== PG 22:5_22:5 ==

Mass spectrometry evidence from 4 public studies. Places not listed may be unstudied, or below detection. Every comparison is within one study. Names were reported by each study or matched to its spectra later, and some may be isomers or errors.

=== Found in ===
- liver (Mus musculus): 2 studies
- A549 cells (Homo sapiens): 1 study
- A549 cells (Homo sapiens with Rickettsia parkeri): 1 study
- adrenal gland (Mus musculus): 1 study
- testis (Mus musculus): 1 study
- liver tumor (Mus musculus): 1 study

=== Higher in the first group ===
- Fads2 knockout vs wild type — adrenal gland of 8-10 week old male C57BL/6J mice — 2.6× (n=3)

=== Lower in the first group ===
- Fads2 knockout vs wild type — testis of 8-10 week old male C57BL/6J mice — 350× (n=3)